**UV-crosslinked versus non-crosslinked mRNA interactome capture from nuclear fractions of human HuH7 hepatoma cells**

Human HuH7 hepatoma cells were irradiated with 253-nm UV light, which covalently links proteins to the RNA they touch, or left unirradiated. Nuclear fractions were then subjected to enhanced RNA interactome capture (eRIC), which pulls down polyadenylated RNA with locked-nucleic-acid oligo(dT) beads under denaturing washes and releases bound proteins by RNase digestion. Proteins recovered without crosslinking give the background of the capture, so enrichment in the irradiated samples marks proteins that bind polyadenylated RNA in the nucleus.

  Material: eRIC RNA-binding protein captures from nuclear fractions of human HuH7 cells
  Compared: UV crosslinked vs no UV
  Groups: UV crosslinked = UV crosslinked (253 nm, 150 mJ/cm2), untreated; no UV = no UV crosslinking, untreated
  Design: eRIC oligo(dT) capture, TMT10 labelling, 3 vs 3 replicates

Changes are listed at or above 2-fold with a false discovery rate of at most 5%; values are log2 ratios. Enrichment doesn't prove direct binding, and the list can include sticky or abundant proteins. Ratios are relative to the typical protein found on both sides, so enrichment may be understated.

Of 454 proteins compared, 19 were enriched.

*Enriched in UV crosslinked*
gene	accession	protein	log2_ratio	consistent_replicates	q
TAF15	Q92804	TATA-binding protein-associated factor 2N	+3.6	3/3	0.02
HNRNPDL	O14979	Heterogeneous nuclear ribonucleoprotein D-like	+3.3	3/3	0.03
PABPN1	Q86U42	Polyadenylate-binding protein 2	+3.0	3/3	0.01
CIRBP	Q14011	Cold-inducible RNA-binding protein	+3.0	3/3	0.03
HNRNPD	Q14103	Heterogeneous nuclear ribonucleoprotein D0	+2.7	3/3	0.02
HNRNPAB	Q99729	Heterogeneous nuclear ribonucleoprotein A/B	+2.6	3/3	0.02
HNRNPA2B1	P22626	Heterogeneous nuclear ribonucleoproteins A2/B1	+2.6	3/3	0.01
SYNCRIP	O60506	Heterogeneous nuclear ribonucleoprotein Q	+2.5	3/3	0.04
API5	Q9BZZ5	Apoptosis inhibitor 5	+2.3	3/3	0.02
HNRNPH1	D6RAM1	Heterogeneous nuclear ribonucleoprotein H	+2.2	3/3	0.03
GRSF1	F5H5I6	G-rich sequence factor 1	+2.1	3/3	0.04
CSTF2	E7EWR4	Cleavage stimulation factor subunit 2	+2.1	3/3	0.04
PTBP2	Q9UKA9	Polypyrimidine tract-binding protein 2	+2.0	3/3	0.04
HNRNPA3	P51991	Heterogeneous nuclear ribonucleoprotein A3	+2.0	3/3	0.03
HNRNPA1	P09651	Heterogeneous nuclear ribonucleoprotein A1	+1.8	3/3	0.03
A1CF	Q9NQ94	APOBEC1 complementation factor	+1.7	3/3	0.04
HNRNPR	O43390	Heterogeneous nuclear ribonucleoprotein R	+1.7	3/3	0.04
DDX17	Q92841	Probable ATP-dependent RNA helicase DDX17	+1.7	3/3	0.04
HNRNPM	M0QZM1	Heterogeneous nuclear ribonucleoprotein M	+1.7	3/3	0.05

The most enriched proteins are classic nuclear mRNA-binding proteins: many hnRNPs (D, DL, A/B, A1, A2/B1, A3, H1, M, Q, R), TAF15, the nuclear poly(A)-binding protein PABPN1, the cleavage factor CSTF2 and CIRBP. A1CF, an RNA-binding cofactor of APOBEC1 expressed in liver and intestine, fits the hepatic origin of the line. The nuclear preparation is a crude pellet, so some cytoplasmic RNA-binding proteins may also be captured.